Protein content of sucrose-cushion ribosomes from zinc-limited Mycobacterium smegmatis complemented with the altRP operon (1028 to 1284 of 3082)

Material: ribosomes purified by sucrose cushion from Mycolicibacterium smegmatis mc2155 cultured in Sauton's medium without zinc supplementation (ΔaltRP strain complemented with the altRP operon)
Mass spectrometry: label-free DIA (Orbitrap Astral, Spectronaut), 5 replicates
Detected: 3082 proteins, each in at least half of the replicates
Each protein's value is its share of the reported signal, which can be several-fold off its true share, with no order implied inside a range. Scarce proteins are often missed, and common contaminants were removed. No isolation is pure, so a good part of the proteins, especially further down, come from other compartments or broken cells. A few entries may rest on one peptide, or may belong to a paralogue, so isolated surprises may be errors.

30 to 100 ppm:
aftA (Galactan 5-O-arabinofuranosyltransferase) [A0R611]; argH (Argininosuccinate lyase) [A0QYS5]; aroE (Shikimate-5-dehydrogenase) [A0QWQ7]; arsC (arsenate reductase (glutathione/glutaredoxin)) [A0R3C9]; bioD (ATP-dependent dethiobiotin synthetase BioD) [A0QX66]; cheR (protein-glutamate O-methyltransferase) [A0R3Q0]; cobS (Adenosylcobinamide-GDP ribazoletransferase) [A0R065]; ctpE (Calcium-transporting ATPase CtpE) [A0R3Y2]; cwsA (Cell wall synthesis protein CwsA) [A0QNF5]; cydB (Cytochrome D ubiquinol oxidase, subunit II) [A0QXA7]; cynT (Carbonic anhydrase) [A0R566]; dapB (4-hydroxy-tetrahydrodipicolinate reductase) [A0QVR3]; ddl (D-alanine--D-alanine ligase) [A0QUZ7]; dnaG (DNA primase) [O52200]; dps (DNA protection during starvation protein) [A0R692]; eccE1 (ESX-1 secretion system protein EccE1) [A0QNL0]; fabG (3-oxoacyl-(Acyl-carrier-protein) reductase) [A0QUH2]; folD (Bifunctional protein FolD) [A0QSY5]; ftsQ (Cell division protein FtsQ) [A0R014]; gabD2 (Putative succinate-semialdehyde dehydrogenase [NADP(+)]) [A0R4Q0]; gatB (Aspartyl/glutamyl-tRNA(Asn/Gln) amidotransferase subunit B) [A0QUX1]; gatD (Lipid II isoglutaminyl synthase (glutamine-hydrolyzing) subunit GatD) [A0R5Q8]; ggt (Glutathione hydrolase proenzyme) [A0QWV4]; glf (UDP-galactopyranose mutase) [A0R629]; glgC (Glucose-1-phosphate adenylyltransferase) [A0R2E1]; glmM (Phosphoglucosamine mutase) [A0QSQ1]; glnD (Bifunctional uridylyltransferase/uridylyl-removing enzyme) [A0QV29]; hemB (Delta-aminolevulinic acid dehydratase) [A0QR20]; hisC (Histidinol-phosphate aminotransferase) [A0QX82].
ispE (4-diphosphocytidyl-2-C-methyl-D-erythritol kinase) [A0R3D7]; lerK (L-erythrulose 1-kinase) [A0R758]; leuS (Leucine--tRNA ligase) [A0R7H5]; lipB (Octanoyltransferase) [A0R074]; lpqB (Lipoprotein LpqB) [A0QTK4]; manA (mannose-6-phosphate isomerase) [A0QTG8]; menJ (Menaquinone reductase) [A0QRI8]; metG (Methionine--tRNA ligase) [A0R3E2]; mobA (Probable molybdenum cofactor guanylyltransferase) [A0R169]; MSMEG_0061 (Ftsk/spoiiie family protein) [A0QNJ1]; MSMEG_0079 (Transmembrane protein) [A0QNK7]; MSMEG_0101 (Lipid/polyisoprenoid-binding YceI-like domain-containing protein) [A0QNM8]; MSMEG_0102 (Acyl-CoA dehydrogenase) [A0QNN0]; MSMEG_0113 (Taurine transport system permease protein TauC) [A0QNP1]; MSMEG_0117 (Hydrolase) [A0QNP5]; MSMEG_0121 (Rhamnolipids biosynthesis 3-oxoacyl-[acyl-carrier-protein] reductase) [A0QNP9]; MSMEG_0133 (ABC-transporter integral membrane protein) [A0QNR1]; MSMEG_0141 (Probable conserved mce associated transmembrane protein) [A0QNR9]; MSMEG_0221 (Secreted protein) [A0QNZ8]; MSMEG_0225 (MmpL4 protein) [A0QP02]; MSMEG_0238 (O-acetylhomoserine/O-acetylserine sulfhydrylase) [A0QP15]; MSMEG_0256 (Cullin, a subunit of E3 ubiquitin ligase) [A0QP33]; MSMEG_0531 (Acyl-CoA dehydrogenase) [A0QPV4]; MSMEG_0535 (GntR-family protein transcriptional regulator) [A0QPV8]; MSMEG_0638 (Conserved hypothetical proline and threonine rich protein) [A0QQ60]; MSMEG_0743 (Xanthine dehydrogenase) [A0QQG1]; MSMEG_0753 (DUF4878 domain-containing protein) [A0QQH1]; MSMEG_0764 (Na+/H+ antiporter) [A0QQI2]; MSMEG_0787 (Bacterial extracellular solute-binding protein, family protein 3) [A0QQK4].
MSMEG_0814 (Membrane protein) [A0QQN1]; MSMEG_0830 (Acetyltransferase, gnat family protein) [A0QQP7]; MSMEG_0838 (AsnC-family protein transcriptional regulator) [A0QQQ4]; MSMEG_0876 (Short chain dehydrogenase) [A0QQU2]; MSMEG_0886 (non-specific serine/threonine protein kinase) [A0QQV1]; MSMEG_0892 (Uncharacterized protein) [A0QQV7]; MSMEG_0929 (ErfK/YbiS/YcfS/YnhG family protein) [A0QQZ4]; MSMEG_0973 (Conserved membrane protein) [A0QR37]; MSMEG_0982 (Immunogenic protein) [A0QR46]; MSMEG_1007 (Probable membrane transporter protein) [A0QR70]; MSMEG_1016 (Secreted protein) [A0QR79]; MSMEG_1050 (SAM-dependent methyltransferase) [A0QRA9]; MSMEG_1165 (Nucleotide-binding protein MSMEG_1165) [A0QRM0]; MSMEG_1210 (HTH OST-type domain-containing protein) [A0QRR4]; MSMEG_1244 (AAA+ ATPase domain-containing protein) [A0QRU7]; MSMEG_1268 (Nudix hydrolase) [A0QRX0]; MSMEG_1282 (Hypothetical cytosolic protein) [A0QRY4]; MSMEG_1356 (DinB superfamily protein) [A0QS54]; MSMEG_1416 (Pyridine nucleotide-disulphide oxidoreductase) [A0QSB1]; MSMEG_1514 (Luciferase-like domain-containing protein) [A0QSK8]; MSMEG_1530 (Integral membrane protein) [A0QSM4]; MSMEG_1576 (Alpha/beta hydrolase fold) [A0QSR7]; MSMEG_1611 (Transcriptional regulator, TetR family protein, putative) [A0QSV1]; MSMEG_1662 (Taurine-pyruvate aminotransferase) [A0QT01]; MSMEG_1826 (dTDP-RhA:a-D-GlcNAc-diphosphoryl polyprenol, a-3-L-rhamnosyl transferase) [A0QTF9]; MSMEG_1837 (Secreted protein) [A0QTG9]; MSMEG_1854 (Valosin containing protein-1) [A0QTI2]; MSMEG_1926 (Phosphoglycerate mutase family protein) [A0QTQ4]; MSMEG_1927 (Cobyrinic Acid a,c-diamide synthase) [A0QTQ5].
MSMEG_1930 (RNA helicase) [A0QTQ8]; MSMEG_1931 (Hydroxylase for synthesis of 2-methylthio-cis-ribozeatin in tRNA) [A0QTQ9]; MSMEG_1942 (Integral membrane protein) [A0QTS1]; MSMEG_2044 (Integral membrane transport protein) [A0QU17]; MSMEG_2110 (DUF2993 domain-containing protein) [A0QU80]; MSMEG_2153 (Transcriptional regulator, TetR family protein) [A0QUC0]; MSMEG_2174 (Superfamily protein I DNA or RNA helicase) [A0QUE0]; MSMEG_2198 (ThiF family protein) [A0QUG4]; MSMEG_2225 (Transcriptional regulator, TetR family protein) [A0QUI9]; MSMEG_2346 (Phytoene synthase) [A0QUV2]; MSMEG_2349 (Glycosyl hydrolase, family protein 57) [A0QUV4]; MSMEG_2359 (Methionine synthase, vitamin-B12 independent) [A0QUW4]; MSMEG_2411 (Conserved integral membrane protein) [A0QV13]; MSMEG_2413 (Methyltransferase) [A0QV15]; MSMEG_2421 (OsmC-like protein) [A0QV23]; MSMEG_2450 (Adenosylmethionine--8-amino-7-oxononanoate transaminase) [A0QV52]; MSMEG_2538 (MarR-family protein transcriptional regulator) [A0QVD7]; MSMEG_2553 (Transcriptional regulator, TetR family protein) [A0QVF2]; MSMEG_2591 (Uncharacterized protein) [A0QVJ0]; MSMEG_2619 (Efflux protein) [A0QVL8]; MSMEG_2622 (Conserved hypothetical alanine rich protein) [A0QVM1]; MSMEG_2663 (DUF222 domain-containing protein) [A0QVR2]; MSMEG_2696 (Conserved membrane alanine rich protein) [A0QVU3]; MSMEG_2699 (Erythromycin biosynthesis protein CIII-like C-terminal domain-containing protein) [A0QVU6]; MSMEG_2726 (Glutamate permease) [A0QVX2]; MSMEG_2746 (Conserved hypothetical alanine and leucine rich protein) [A0QVZ0]; MSMEG_2752 (RNA polymerase sigma factor) [A0QVZ5]; MSMEG_2777 (Alpha/beta hydrolase fold) [A0QW20]; MSMEG_2923 (Dehydrogenase/reductase SDR family protein member 1) [A0QWF4].
MSMEG_2926 (Glycine betaine/carnitine/choline transport ATP-binding protein opuCA) [A0QWF7]; MSMEG_2940 (Probable transcriptional regulatory protein MSMEG_2940/MSMEI_2866) [A0QWH1]; MSMEG_2973 (Peptidyl-prolyl cis-trans isomerase) [A0QWK4]; MSMEG_2974 (Peptidyl-prolyl cis-trans isomerase) [A0QWK5]; MSMEG_2989 (LacI family protein transcriptional regulator) [A0QWL9]; MSMEG_3137 (Oxidoreductase) [A0QX14]; MSMEG_3142 (HTH-type transcriptional repressor AcnR) [A0QX19]; MSMEG_3157 (TVP38/TMEM64 family membrane protein) [A0QX34]; MSMEG_3175 (Pseudouridine synthase) [A0QX52]; MSMEG_3218 (Trp region conserved hypothetical membrane protein) [A0QX94]; MSMEG_3239 (Two-component system sensor kinase) [A0QXB4]; MSMEG_3246 (Response regulator) [A0QXB9]; MSMEG_3248 (ABC transporter branched chain amino acid transport permease) [A0QXC1]; MSMEG_3418 (Polyketide cyclase / dehydrase and lipid transport) [A0QXT4]; MSMEG_3465 (Acyl-CoA synthase) [A0QXY1]; MSMEG_3495 (MmpS5 protein) [A0QY11]; MSMEG_3570 (Integral membrane bound transporter domain-containing protein) [A0QY85]; MSMEG_3602 (Ribose transport ATP-binding protein RbsA) [A0QYB7]; MSMEG_3644 (Transcriptional regulator, MerR family protein) [A0QYF9]; MSMEG_3684 (Nuclear transport factor 2 (NTF2) domain family protein) [A0QYJ9]; MSMEG_3688 (Integral membrane protein) [A0QYK3]; MSMEG_3705 (MFS-type efflux pump MSMEG_3705) [A0QYL8]; MSMEG_3764 (UPF0434 protein MSMEG_3764) [A0QYS1]; MSMEG_3790 (RNA methyltransferase, TrmH family protein) [A0QYU5]; MSMEG_3804 (Phage shock protein A (IM30)) [A0QYV9]; MSMEG_3837 (Threonine/serine exporter-like N-terminal domain-containing protein) [A0QYZ1]; MSMEG_3863 (Pyridoxamine 5'-phosphate oxidase family protein) [A0QZ16]; MSMEG_3907 (RecB family protein exonuclease) [A0QZ59]; MSMEG_3959 (Transcriptional regulator) [A0QZB0].
MSMEG_3988 (Transcriptional regulator, AsnC family protein) [A0QZD6]; MSMEG_3994 (3-oxoacyl-[acyl-carrier-protein] reductase MabA) [A0QZE2]; MSMEG_4079 (Hydrolase) [A0QZM4]; MSMEG_4239 (LppM protein) [A0R028]; MSMEG_4240 (Polyprenyl synthetase) [A0R029]; MSMEG_4247 (Polyprenol-phosphate-mannose-dependent alpha-(1-2)-phosphatidylinositol mannoside mannosyltransferase) [A0R036]; MSMEG_4250 (Membrane transport ATPase) [A0R039]; MSMEG_4307 (GTP cyclohydrolase 1 type 2 homolog) [A0R096]; MSMEG_4322 (Lipoprotein) [A0R0A9]; MSMEG_4328 (3-oxoacyl-[acyl-carrier-protein] synthase 2) [A0R0B5]; MSMEG_4366 (non-specific serine/threonine protein kinase) [A0R0F3]; MSMEG_4479 (Secreted protein) [A0R0R3]; MSMEG_4492 (amidase) [A0R0S6]; MSMEG_4572 (DNA polymerase III, delta subunit) [A0R103]; MSMEG_4631 (DUF937 domain-containing protein) [A0R156]; MSMEG_4646 (Pyruvate synthase) [A0R171]; MSMEG_4678 (Mycobacterium membrane protein) [A0R1A0]; MSMEG_4679 (Mycobacterium membrane protein) [A0R1A2]; MSMEG_4686 (Oxidoreductase YdbC) [A0R1A8]; MSMEG_4716 (biotin carboxylase) [A0R1D8]; MSMEG_4755 (Peptidase M20) [A0R1H5]; MSMEG_4765 (Transcriptional regulator, MerR family protein) [A0R1I4]; MSMEG_4779 (Probable regulatory protein) [A0R1J8]; MSMEG_4913 (LpqM protein) [A0R1Y0]; MSMEG_4915 (glycogen phosphorylase) [A0R1Y2]; MSMEG_4968 (Two-component system sensor kinase) [A0R231]; MSMEG_5014 (Copper-translocating P-type ATPase) [A0R277]; MSMEG_5018 (Adenylate and Guanylate cyclase catalytic domain protein) [A0R281]; MSMEG_5059 (ABC transporter, permease protein SugB) [A0R2C1].
MSMEG_5065 (Mg/Co/Ni transporter MgtE) [A0R2C7]; MSMEG_5090 (Uncharacterized protein) [A0R2F2]; MSMEG_5091 (Uncharacterized protein) [A0R2F3]; MSMEG_5189 (Oxidoreductase) [A0R2P7]; MSMEG_5211 (Aminotransferase class-III) [A0R2R8]; MSMEG_5213 (Guanylate cyclase) [A0R2S1]; MSMEG_5246 (NAD(P)H nitroreductase acg) [A0R2V4]; MSMEG_5255 (Transmembrane protein) [A0R2W3]; MSMEG_5268 (Integral membrane protein) [A0R2X6]; MSMEG_5316 (Glutamine ABC transporter, ATP-binding protein) [A0R325]; MSMEG_5319 (Alkylhydroperoxidase AhpD core) [A0R327]; MSMEG_5376 (Peptidase) [A0R381]; MSMEG_5544 (Oxidoreductase, short chain dehydrogenase/reductase family protein) [A0R3P3]; MSMEG_5612 (Amino-acid acetyltransferase) [A0R3V8]; MSMEG_5663 (histidine kinase) [A0R408]; MSMEG_5664 (Peptidyl-prolyl cis-trans isomerase) [A0R409]; MSMEG_5674 (Membrane transport protein) [A0R419]; MSMEG_5702 (Molybdenum cofactor synthesis domain protein) [A0R447]; MSMEG_5734 (Alpha-methylacyl-CoA racemase) [A0R479]; MSMEG_5835 (KsdD-like steroid dehydrogenase MSMEG_5835) [A0R4H4]; MSMEG_5838 (TetR-family protein transcriptional regulator) [A0R4H7]; MSMEG_5870 (histidine kinase) [A0R4L0]; MSMEG_5897 (Virulence factor mce family protein) [A0R4N5]; MSMEG_5935 (ATP-dependent DNA helicase RecQ) [A0R4S3]; MSMEG_5968 (Polysaccharide biosynthesis protein) [A0R4V6]; MSMEG_6006 (Integral membrane protein) [A0R4Z4]; MSMEG_6047 (Cation ABC transporter, periplasmic cation-binding protein, putative) [A0R533]; MSMEG_6062 (Fe uptake system permease) [A0R546]; MSMEG_6069 (CobW/P47K C-domain protein) [A0R553].
MSMEG_6098 (Chalcone/stilbene synthase family protein) [A0R581]; MSMEG_6112 (Hydrolase) [A0R595]; MSMEG_6127 (Anti-sigma factor antagonist) [A0R5B0]; MSMEG_6182 (Transmembrane protein) [A0R5G4]; MSMEG_6185 (NTP pyrophosphohydrolase) [A0R5G7]; MSMEG_6206 (non-specific serine/threonine protein kinase) [A0R5I7]; MSMEG_6207 (Polyketide cyclase / dehydrase and lipid transport) [A0R5I8]; MSMEG_6213 (Manganese containing catalase) [A0R5J4]; MSMEG_6216 (Integral membrane protein) [A0R5J7]; MSMEG_6278 (Metallo-beta-lactamase superfamily protein, putative) [A0R5Q9]; MSMEG_6286 (Putative aminotransferase MSMEG_6286/MSMEI_6121) [A0R5R7]; MSMEG_6431 (HTH cro/C1-type domain-containing protein) [A0R656]; MSMEG_6606 (Uncharacterized protein) [A0R6M9]; MSMEG_6628 (Transcriptional regulator, TetR family protein) [A0R6P9]; MSMEG_6665 (Integral membrane protein) [A0R6T5]; MSMEG_6724 (ABC-type cobalt transport system) [A0R6Z4]; MSMEG_6746 (Oxidoreductase, aldo/keto reductase family protein) [A0R716]; MSMEG_6803 (Ribose transport system permease protein RbsC) [A0R772]; MSMEG_6911 (ABC transporter, ATP-binding protein GluA) [A0R7H1]; MSMEG_6916 (Short chain dehydrogenase) [A0R7H4]; MSMEG_6927 (MutT/nudix family protein) [A0R7I3]; MSMEG_6939 (Soj family protein) [A0R7J4]; mtf2 (Fatty-acid O-methyltransferase) [Q9RMN9]; murA (UDP-N-acetylglucosamine 1-carboxyvinyltransferase) [A0R1Z6]; murI (Glutamate racemase) [A0R1X0]; nrdR (Transcriptional repressor NrdR) [A0QVY8]; oppC (ABC transporter, permease protein OppC) [A0R259]; pcaC (4-carboxymuconolactone decarboxylase domain protein) [A0QQX0]; pdxS (Pyridoxal 5'-phosphate synthase subunit PdxS) [A0QWG8].
pgl (6-phosphogluconolactonase) [A0QWX6]; pgm (Phosphoglucomutase, alpha-D-glucose phosphate-specific) [A0QUA6]; pncB (Nicotinate phosphoribosyltransferase) [A0R1X8]; psd (Phosphatidylserine decarboxylase proenzyme) [A0QQS6]; pstS (Phosphate-binding protein) [A0R4C3]; purB (Adenylosuccinate lyase) [A0R4I6]; purC (Phosphoribosylaminoimidazole-succinocarboxamide synthase) [A0R4I0]; purK (N5-carboxyaminoimidazole ribonucleotide synthase) [A0QTF2]; pyrF (Orotidine 5'-phosphate decarboxylase) [O08323]; pyrG (CTP synthase) [A0QYQ7]; rdgB (dITP/XTP pyrophosphatase) [A0R1W7]; ribBA (Riboflavin biosynthesis protein RibBA) [A0QWV0]; rip1 (Zinc metalloprotease Rip1) [A0QVH8]; rmlB (dTDP-glucose 4,6-dehydratase) [A0QSK6]; rsmH (Ribosomal RNA small subunit methyltransferase H) [A0R024]; ruvA (Holliday junction branch migration complex subunit RuvA) [A0QWH5]; secE (Protein translocase subunit SecE) [A0QS43]; selA (L-seryl-tRNA(Sec) selenium transferase) [A0QTI0]; senX3 (Sensor-like histidine kinase SenX3) [A0QR01]; serS (Serine--tRNA ligase) [A0R638]; ssb (Single-stranded DNA-binding protein) [Q9AFI5]; tpx (Thiol peroxidase) [A0QXZ5]; treS (Trehalose synthase/amylase TreS) [A0R6E0]; xseA (Exodeoxyribonuclease 7 large subunit) [A0R2T4]; xylB (Xylulose kinase) [A0QXD0].